== Plasma lipid species in mice bearing WM47 human melanoma xenografts on a control diet (rows 1–182 of 364) ==

WM47 is a BRAF-mutant human melanoma line, and here it was grown as xenografts in immunocompromised mice fed a control diet. Plasma from these mice is the baseline against which ketogenic diets were compared. Lipid species were quantified with a targeted panel spanning sterol esters, glycerophospholipids, sphingolipids and glycerides.

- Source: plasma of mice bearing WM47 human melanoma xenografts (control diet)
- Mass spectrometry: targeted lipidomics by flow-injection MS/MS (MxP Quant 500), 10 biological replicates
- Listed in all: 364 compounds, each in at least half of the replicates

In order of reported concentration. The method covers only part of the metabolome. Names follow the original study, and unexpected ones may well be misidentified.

Rank,Compound
1,CE 20:4
2,CE 18:2
3,PC 34:2
4,PC 34:1
5,CE 22:6
6,CE 18:1
7,LPC 16:0
8,TG 18:1_34:1
9,PC 36:2
10,PC 36:4
11,TG 16:0_36:2
12,LPC 18:2
13,LPC 18:1
14,PC 36:3
15,PC 38:6
16,PC 38:4
17,TG 18:1_36:2
18,LPC 18:0
19,TG 18:1_34:2
20,CE 16:1
21,TG 16:0_36:3
22,CE 20:3
23,TG 18:2_34:1
24,PC 38:5
25,PC 36:1
26,LPC 20:4
27,TG 18:1_36:3
28,TG 16:0_34:1
29,CE 20:5
30,PC 38:3
31,TG 16:0_34:2
32,SM 18:1;O2/16:0
33,PC 40:6
34,TG 18:1_36:1
35,CE 16:0
36,TG 18:1_32:1
37,TG 18:1_32:0
38,TG 18:2_36:2
39,TG 18:2_34:2
40,TG 16:1_34:1
41,SM 18:1;O2/24:1
42,TG 16:1_36:2
43,CE 18:3
44,PC 32:0
45,LPC 20:3
46,TG 18:2_36:1
47,TG 18:2_36:3
48,TG 16:0_36:4
49,TG 18:0_36:2
50,PC O-36:2
51,TG 18:1_36:4
52,TG 18:2_32:0
53,TG 18:1_34:3
54,TG 18:2_34:0
55,CE 22:5
56,TG 16:1_34:2
57,PC 32:1
58,TG 16:0_34:0
59,TG 16:0_32:1
60,TG 20:1_34:1
61,LPC 16:1
62,TG 16:0_32:0
63,PC 34:3
64,TG 22:6_34:1
65,PC O-36:1
66,TG 18:0_36:3
67,PC O-34:1
68,TG 20:4_34:1
69,TG 16:1_36:3
70,PC O-38:2
71,TG 18:2_32:1
72,PC 40:5
73,TG 16:0_38:2
74,TG 16:0_34:3
75,TG 18:0_34:2
76,PC O-38:4
77,PC 36:5
78,SM 18:1;O2/24:0
79,TG 20:4_36:2
80,PC O-38:5
81,TG 14:0_36:2
82,TG 20:3_34:1
83,DG 18:1_18:2
84,TG 18:1_32:2
85,TG 18:1_30:0
86,SM 18:1;O2/18:0
87,PC O-36:4
88,DG 18:1_18:1
89,TG 16:0_38:3
90,TG 18:1_38:5
91,TG 18:1_33:1
92,LPC 17:0
93,TG 18:3_34:1
94,TG 18:1_36:0
95,TG 14:0_34:1
96,TG 20:1_34:2
97,TG 16:1_36:1
98,HexCer 18:1;O2/22:0
99,TG 22:5_34:1
100,PC O-38:3
101,TG 18:1_35:2
102,SM 18:1;O2/14:1;O
103,PC O-40:6
104,TG 18:0_32:0
105,TG 22:6_34:2
106,TG 20:4_34:2
107,HexCer 18:1;O2/24:1
108,SM 18:1;O2/16:1
109,TG 16:0_38:1
110,TG 18:0_36:4
111,TG 16:1_34:0
112,TG 16:0_32:2
113,TG 18:1_38:6
114,TG 18:2_36:4
115,TG 18:1_30:1
116,SM 18:1;O2/22:1;O
117,TG 16:1_32:1
118,TG 16:0_38:4
119,TG 16:1_32:0
120,PC O-34:2
121,PC O-40:4
122,TG 18:0_32:1
123,TG 20:2_34:1
124,TG 16:0_35:2
125,PC O-38:1
126,TG 20:1_34:0
127,TG 14:0_36:3
128,TG 16:0_38:5
129,PC O-40:1
130,TG 20:3_34:2
131,TG 20:4_36:3
132,TG 17:0_34:1
133,TG 22:6_32:0
134,TG 18:3_36:2
135,PC O-38:6
136,PC O-36:3
137,TG 14:0_34:2
138,TG 16:0_35:1
139,PC O-36:5
140,TG 18:2_36:0
141,TG 20:1_32:0
142,TG 18:2_34:3
143,PC 40:4
144,TG 18:1_33:0
145,TG 16:0_40:7
146,SM 18:1;O2/22:2;O
147,TG 14:0_36:1
148,PC O-38:0
149,DG 17:0_18:1
150,TG 17:1_34:1
151,TG 16:0_33:1
152,PC O-40:5
153,TG 20:0_34:1
154,TG 20:1_32:1
155,TG 18:1_36:5
156,PC 38:0
157,TG 18:1_31:0
158,TG 20:4_34:0
159,TG 18:3_34:2
160,TG 18:2_30:0
161,TG 20:3_36:3
162,TG 22:5_34:2
163,TG 16:0_40:6
164,TG 16:0_38:6
165,SM 18:1;O2/18:1
166,HexCer 18:1;O2/23:0
167,TG 18:2_35:1
168,TG 17:0_34:2
169,TG 18:2_33:1
170,TG 20:4_32:0
171,PC O-42:0
172,TG 18:1_33:2
173,TG 16:1_36:4
174,TG 22:6_32:1
175,TG 18:2_38:4
176,PC O-42:3
177,TG 18:2_32:2
178,TG 18:0_34:3
179,TG 20:2_34:2
180,TG 17:0_36:3
181,HexCer 18:1;O2/16:0
182,TG 16:0_36:5

CE 20:4 and CE 18:2 are the most abundant species measured, and CE 22:6 is also prominent. PC 34:1, PC 34:2 and LPC 16:0 are the leading phospholipids.